**Protein composition of Emiliania huxleyi cells grown with a DMSO solvent control [1-206 of 3098]**

Emiliania huxleyi is a globally abundant coccolithophore, a calcifying single-celled marine alga. These cultures received only DMSO, the solvent used to deliver the bacterial quorum-sensing molecule 2-heptyl-4-quinolone (HHQ) in parallel treatments, and were harvested about three days later. Whole cells were pelleted, lysed and digested, so the list reflects total cellular protein.

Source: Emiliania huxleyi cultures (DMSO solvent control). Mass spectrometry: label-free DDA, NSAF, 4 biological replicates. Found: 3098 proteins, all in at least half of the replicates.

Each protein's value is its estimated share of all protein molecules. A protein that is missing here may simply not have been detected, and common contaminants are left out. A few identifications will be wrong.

| Gene | Name | Amount (%) |
| --- | --- | --- |
| EMIHUDRAFT_114964 | Histone H2B | 0.8 |
| EMIHUDRAFT_108043 | Histone H4 | 0.66 |
| EMIHUDRAFT_470138 | Uncharacterized protein | 0.61 |
| EMIHUDRAFT_432385 | ferredoxin--NADP(+) reductase | 0.36 |
| EMIHUDRAFT_440113 | Adenosylhomocysteinase | 0.36 |
| EMIHUDRAFT_361737 | ferredoxin--NADP(+) reductase | 0.34 |
| Lhcf21_1 | Light harvesting protein | 0.34 |
| atpB | ATP synthase subunit beta, chloroplastic | 0.34 |
| rbcL | Ribulose bisphosphate carboxylase large chain | 0.33 |
| EMIHUDRAFT_421124 | Glyceraldehyde 3-phosphate dehydrogenase NAD(P) binding domain-containing protein | 0.33 |
| EMIHUDRAFT_432636 | Phosphoribulokinase, chloroplastic | 0.32 |
| PGK_1 | Phosphoglycerate kinase | 0.32 |
| EMIHUDRAFT_358281 | Histone H2A | 0.3 |
| EMIHUDRAFT_432789 | Rieske domain-containing protein | 0.29 |
| EMIHUDRAFT_441258 | Adenosylhomocysteinase | 0.28 |
| PSBO_2 | Oxygen-evolving enhancer protein 1 of photosystem II | 0.28 |
| EMIHUDRAFT_436550 | Aldolase A | 0.27 |
| EMIHUDRAFT_462645 | S-adenosylmethionine synthetase | 0.27 |
| ACT-9 | Actin/actin-related protein alternative | 0.26 |
| Lhcf6_1 | Light harvesting protein | 0.25 |
| EMIHUDRAFT_437959 | Transketolase | 0.25 |
| EMIHUDRAFT_198673 | Methionine S-adenosyl transferase | 0.24 |
| Lhcf15_1 | Light harvesting protein | 0.24 |
| ACT-8 | Putative actin | 0.24 |
| ENO1 | Enolase | 0.24 |
| EMIHUDRAFT_437557 | Uncharacterized protein | 0.23 |
| EMIHUDRAFT_419966 | Photosystem II 12 kDa extrinsic protein | 0.23 |
| EMIHUDRAFT_417113 | Blue (type 1) copper domain-containing protein | 0.23 |
| EMIHUDRAFT_415495 | Putative ATP-sulfurylase | 0.23 |
| Lhcf14 | Light harvesting protein | 0.22 |
| EMIHUDRAFT_434382 | CSD domain-containing protein | 0.22 |
| Lhcf24 | Light harvesting protein | 0.21 |
| EMIHUDRAFT_415031 | Uncharacterized protein | 0.21 |
| PGK_2 | Phosphoglycerate kinase | 0.21 |
| Lhcf27 | Light harvesting protein | 0.2 |
| EMIHUDRAFT_443720 | SnoaL-like domain-containing protein | 0.2 |
| tufA | Elongation factor Tu, chloroplastic | 0.2 |
| EFG1 | Putative EF-1 alpha/Tu like protein | 0.2 |
| EMIHUDRAFT_433474 | Pyruvate kinase | 0.2 |
| EMIHUDRAFT_434306 | HMG box domain-containing protein | 0.2 |
| atpA | ATP synthase subunit alpha, chloroplastic | 0.2 |
| EMIHUDRAFT_60978 | Nucleoside diphosphate kinase | 0.2 |
| psbV | Photosystem II extrinsic protein V | 0.2 |
| EMIHUDRAFT_78875 | Elongation factor G | 0.2 |
| EMIHUDRAFT_439617 | SnoaL-like domain-containing protein | 0.2 |
| EMIHUDRAFT_436903 | Uncharacterized protein | 0.19 |
| EMIHUDRAFT_432864 | Glycerol-3-phosphate dehydrogenase | 0.19 |
| EMIHUDRAFT_432259 | Geranylgeranyl diphosphate reductase, chloroplastic | 0.19 |
| EMIHUDRAFT_444491 | Uncharacterized protein | 0.19 |
| atpD | ATP synthase subunit delta, chloroplastic | 0.19 |
| PAPR | 3_-phosphoadenosine 5_-phosphosulfate reductase | 0.19 |
| EMIHUDRAFT_438170 | Uncharacterized protein | 0.19 |
| EMIHUDRAFT_361018 | FAS1 domain-containing protein | 0.19 |
| EMIHUDRAFT_433725 | Serine hydroxymethyltransferase | 0.18 |
| psaC | Photosystem I iron-sulfur center | 0.18 |
| ATPVB | Vacuolar H+-ATPase V1 sector, subunit B | 0.18 |
| ATPase | ATP synthase gamma subunit | 0.18 |
| EMIHUDRAFT_365175 | Phosphoglycerate kinase | 0.18 |
| EMIHUDRAFT_45249 | Cytochrome b6-f complex iron-sulfur subunit | 0.18 |
| EMIHUDRAFT_432459 | Cytochrome c oxidase subunit VIb | 0.18 |
| dnaK | Chaperone protein dnaK | 0.17 |
| EMIHUDRAFT_432900 | Peptidyl-prolyl cis-trans isomerase | 0.17 |
| ATPVA | Vacuolar proton-ATPase A-subunit | 0.17 |
| EMIHUDRAFT_252125 | Profilin | 0.17 |
| EMIHUDRAFT_50610 | Large ribosomal subunit protein uL18 C-terminal eukaryotes domain-containing protein | 0.17 |
| EMIHUDRAFT_437342 | Histidine kinase/HSP90-like ATPase domain-containing protein | 0.17 |
| EMIHUDRAFT_440649 | Uncharacterized protein | 0.16 |
| EMIHUDRAFT_59431 | Large ribosomal subunit protein uL23 N-terminal domain-containing protein | 0.16 |
| EMIHUDRAFT_369290 | Peptidyl-prolyl cis-trans isomerase | 0.16 |
| EMIHUDRAFT_420185 | Light harvesting protein | 0.16 |
| EMIHUDRAFT_62772 | Malonyl-CoA:ACP transacylase [] | 0.16 |
| Lhcf75 | Light harvesting protein | 0.16 |
| EMIHUDRAFT_444395 | Uncharacterized protein | 0.16 |
| EMIHUDRAFT_439359 | Cell division cycle protein 48 | 0.16 |
| RPL13 | 60S ribosomal protein L13 | 0.16 |
| RPE2 | Ribulose-phosphate 3-epimerase | 0.15 |
| EMIHUDRAFT_442092 | Heat shock protein 70 | 0.15 |
| EMIHUDRAFT_434249 | Mitochondrial carrier protein | 0.15 |
| EMIHUDRAFT_417676 | KOW domain-containing protein | 0.15 |
| EMIHUDRAFT_557976 | Peptidyl-prolyl cis-trans isomerase | 0.15 |
| EMIHUDRAFT_416466 | Large ribosomal subunit protein eL22 | 0.15 |
| EMIHUDRAFT_442150 | Histone H2A | 0.15 |
| EMIHUDRAFT_462385 | Enoyl-ACP reductase | 0.15 |
| EMIHUDRAFT_257935 | Biotin carboxylation domain-containing protein | 0.15 |
| EMIHUDRAFT_349606 | Histone H2A | 0.15 |
| EMIHUDRAFT_438269 | Nascent polypeptide-associated complex subunit beta | 0.15 |
| EMIHUDRAFT_433142 | ATP synthase subunit alpha | 0.15 |
| ACC-2 | Acetyl-CoA carboxylase | 0.15 |
| EMIHUDRAFT_436052 | 14-3-3 protein | 0.15 |
| EMIHUDRAFT_444171 | Adenylate kinase | 0.15 |
| EMIHUDRAFT_351387 | AAA+ ATPase domain-containing protein | 0.15 |
| rps2 | Small ribosomal subunit protein uS2c | 0.15 |
| EMIHUDRAFT_438339 | Triosephosphate isomerase | 0.15 |
| atpF2 | ATP synthase subunit b', chloroplastic | 0.15 |
| EMIHUDRAFT_351077 | Ribosomal protein L3 | 0.14 |
| EMIHUDRAFT_441734 | Heat shock protein 70 | 0.14 |
| TIM | Triosephosphate isomerase | 0.14 |
| atpF | ATP synthase subunit b, chloroplastic | 0.14 |
| EMIHUDRAFT_420746 | phosphopyruvate hydratase | 0.14 |
| EMIHUDRAFT_420962 | Heat shock protein 70 | 0.14 |
| EMIHUDRAFT_114164 | Uncharacterized protein | 0.14 |
| Rab1a-1 | Rab family GTPase | 0.14 |
| A0A0D3KTI5 | CobW/HypB/UreG nucleotide-binding domain-containing protein | 0.14 |
| EMIHUDRAFT_433254 | 60S ribosomal protein L7 | 0.14 |
| EMIHUDRAFT_421851 | Uncharacterized protein | 0.14 |
| GSA1 | Glutamate 1-semialdehyde 2,1-aminomutase | 0.14 |
| EMIHUDRAFT_420028 | 60S ribosomal protein L18a | 0.14 |
| EMIHUDRAFT_239514 | Nucleoside-diphosphate kinase | 0.14 |
| EMIHUDRAFT_106019 | Uncharacterized protein | 0.14 |
| EMIHUDRAFT_434127 | Adenosine kinase | 0.14 |
| Lhcf59 | Light harvesting protein | 0.14 |
| EMIHUDRAFT_436409 | Uncharacterized protein | 0.13 |
| EMIHUDRAFT_66551 | Receptor of activated protein kinase C | 0.13 |
| EMIHUDRAFT_78524 | 60S ribosomal protein L7a | 0.13 |
| EMIHUDRAFT_415940 | Glycerol-3-phosphate dehydrogenase NAD-dependent N-terminal domain-containing protein | 0.13 |
| EMIHUDRAFT_237243 | Uncharacterized protein | 0.13 |
| EMIHUDRAFT_55884 | 40S ribosomal protein S4 | 0.13 |
| EMIHUDRAFT_434598 | SKP1-like protein | 0.13 |
| EMIHUDRAFT_422016 | Uncharacterized protein | 0.13 |
| TGD | dTDP-glucose 4,6-dehydratase | 0.13 |
| EMIHUDRAFT_465926 | phosphopyruvate hydratase | 0.13 |
| Lhcf33 | Light harvesting protein | 0.13 |
| EMIHUDRAFT_351238 | Cytochrome b5 | 0.13 |
| EMIHUDRAFT_446527 | Triosephosphate isomerase | 0.13 |
| EMIHUDRAFT_428796 | 60S ribosomal protein L35A | 0.13 |
| EMIHUDRAFT_437063 | Mitochondrial carrier protein | 0.13 |
| EMIHUDRAFT_434648 | Large ribosomal subunit protein uL18 C-terminal eukaryotes domain-containing protein | 0.13 |
| EMIHUDRAFT_437834 | Glyceraldehyde 3-phosphate dehydrogenase | 0.13 |
| Lhcf20_2 | Light harvesting protein | 0.13 |
| ADF | Actin depolymerizing factor ADF/cofilin | 0.13 |
| EMIHUDRAFT_465676 | D-3-phosphoglycerate dehydrogenase | 0.13 |
| EMIHUDRAFT_358111 | 40S ribosomal protein S12 | 0.13 |
| SEP2 | Protein disulfide-isomerase-like protein EhSep2 | 0.13 |
| EMIHUDRAFT_351730 | Large ribosomal subunit protein uL6 alpha-beta domain-containing protein | 0.13 |
| EMIHUDRAFT_414756 | Small ribosomal subunit protein uS10 domain-containing protein | 0.12 |
| Lhcf47 | Light harvesting protein | 0.12 |
| EMIHUDRAFT_433184 | NAD(P)-binding domain-containing protein | 0.12 |
| rpl21 | Large ribosomal subunit protein bL21c | 0.12 |
| EMIHUDRAFT_69773 | 40S ribosomal protein S14 | 0.12 |
| EMIHUDRAFT_452198 | Cysteine synthase | 0.12 |
| EMIHUDRAFT_64409 | Mitochondrial import inner membrane translocase subunit | 0.12 |
| EMIHUDRAFT_42969 | ferredoxin--NADP(+) reductase | 0.12 |
| CYPB1 | Peptidyl-prolyl cis-trans isomerase | 0.12 |
| EMIHUDRAFT_438770 | 3-oxoacyl-[acyl-carrier-protein] reductase | 0.12 |
| Lhcf4_2 | Light harvesting protein | 0.12 |
| EMIHUDRAFT_77213 | Ribosomal protein L19 | 0.12 |
| EMIHUDRAFT_423968 | hydroxymethylbilane synthase | 0.12 |
| EMIHUDRAFT_99428 | Uncharacterized protein | 0.12 |
| psbE | Cytochrome b559 subunit alpha | 0.12 |
| EMIHUDRAFT_427769 | Glycerol-3-phosphate dehydrogenase | 0.12 |
| EMIHUDRAFT_433869 | dTDP-glucose 4,6-dehydratase | 0.12 |
| EMIHUDRAFT_431150 | Putative cytochrome c | 0.12 |
| EMIHUDRAFT_109740 | Uncharacterized protein | 0.12 |
| EMIHUDRAFT_433495 | Putative mitochondrial carrier protein | 0.12 |
| EMIHUDRAFT_438587 | 40S ribosomal protein S18 | 0.12 |
| EMIHUDRAFT_463727 | EF-hand domain-containing protein | 0.12 |
| EMIHUDRAFT_441601 | Uncharacterized protein | 0.12 |
| EMIHUDRAFT_424447 | Uncharacterized protein | 0.12 |
| EMIHUDRAFT_438414 | Gfo/Idh/MocA-like oxidoreductase C-terminal domain-containing protein | 0.11 |
| SOD2A | Superoxide dismutase, manganese | 0.11 |
| EMIHUDRAFT_417078 | Pyruvate dehydrogenase E1, alpha subunit | 0.11 |
| EMIHUDRAFT_438723 | Uncharacterized protein | 0.11 |
| EMIHUDRAFT_317566 | Peptidyl-prolyl cis-trans isomerase | 0.11 |
| EMIHUDRAFT_223278 | Ribosomal protein S8 | 0.11 |
| EMIHUDRAFT_442529 | 60S ribosomal protein L36 | 0.11 |
| EMIHUDRAFT_61745 | Uncharacterized protein | 0.11 |
| EMIHUDRAFT_455448 | Mitochondrial carrier protein | 0.11 |
| Lhcf62 | Light harvesting protein | 0.11 |
| GLN4 | Glutamine synthetase | 0.11 |
| EMIHUDRAFT_444073 | NAD(P)-binding domain-containing protein | 0.11 |
| EMIHUDRAFT_255975 | Uncharacterized protein | 0.11 |
| EMIHUDRAFT_414120 | 40S ribosomal protein S13 | 0.11 |
| EMIHUDRAFT_453373 | Large ribosomal subunit protein uL4 C-terminal domain-containing protein | 0.11 |
| Lhcf26_1 | Light harvesting protein | 0.11 |
| rps10 | Small ribosomal subunit protein uS10c | 0.11 |
| EMIHUDRAFT_422643 | Uncharacterized protein | 0.11 |
| EMIHUDRAFT_444671 | Uncharacterized protein | 0.11 |
| EMIHUDRAFT_446374 | Uncharacterized protein | 0.11 |
| Lhcf29 | Light harvesting protein | 0.11 |
| EMIHUDRAFT_359879 | Isochorismatase-like domain-containing protein | 0.11 |
| EMIHUDRAFT_456269 | ATP synthase O subunit mitochondrial | 0.11 |
| EMIHUDRAFT_436846 | Rhodanese domain-containing protein | 0.11 |
| EMIHUDRAFT_436495 | Gfo/Idh/MocA-like oxidoreductase N-terminal domain-containing protein | 0.11 |
| EMIHUDRAFT_434969 | Uncharacterized protein | 0.11 |
| rps8 | Small ribosomal subunit protein uS8c | 0.11 |
| EMIHUDRAFT_349242 | Uncharacterized protein | 0.11 |
| EMIHUDRAFT_115392 | NAD(P)-binding domain-containing protein | 0.11 |
| Lhcf55 | Light harvesting protein | 0.11 |
| EMIHUDRAFT_433653 | RNA helicase | 0.11 |
| rps18 | Small ribosomal subunit protein bS18c | 0.11 |
| EMIHUDRAFT_354741 | 40S ribosomal protein S6 | 0.11 |
| EMIHUDRAFT_453525 | Ornithine cyclodeaminase | 0.11 |
| EMIHUDRAFT_415280 | 40S ribosomal protein S3 | 0.11 |
| EMIHUDRAFT_208774 | HMG box domain-containing protein | 0.11 |
| EMIHUDRAFT_423073 | methionine synthase | 0.11 |
| DLD1 | Dihydrolipoyl dehydrogenase | 0.11 |
| EMIHUDRAFT_240177 | Small ribosomal subunit protein uS5 C-terminal domain-containing protein | 0.1 |
| psbA | Photosystem II protein D1 | 0.1 |
| EMIHUDRAFT_75296 | Peptidyl-prolyl cis-trans isomerase | 0.1 |
| Lhcf35 | Light harvesting protein | 0.1 |
| EMIHUDRAFT_432120 | 60S acidic ribosomal protein P2 | 0.1 |
| EMIHUDRAFT_455074 | Uncharacterized protein | 0.1 |
| ACC-1 | Acetyl-CoA carboxylase | 0.1 |
| EMIHUDRAFT_413872 | RNA helicase | 0.1 |
| EMIHUDRAFT_367241 | Peptidyl-prolyl cis-trans isomerase | 0.1 |
| psbD | Photosystem II D2 protein | 0.1 |

Core histones (H2B, H4, H2A) rank at the top, alongside a photosynthetic set: fucoxanthin-type light-harvesting proteins, ferredoxin–NADP+ reductase, the Rubisco large subunit, phosphoribulokinase, chloroplast ATP synthase and photosystem II extrinsic proteins. Glycolytic enzymes (glyceraldehyde-3-phosphate dehydrogenase, phosphoglycerate kinase, aldolase, enolase) and the methyl-cycle enzymes S-adenosylmethionine synthetase and adenosylhomocysteinase are also among the most abundant.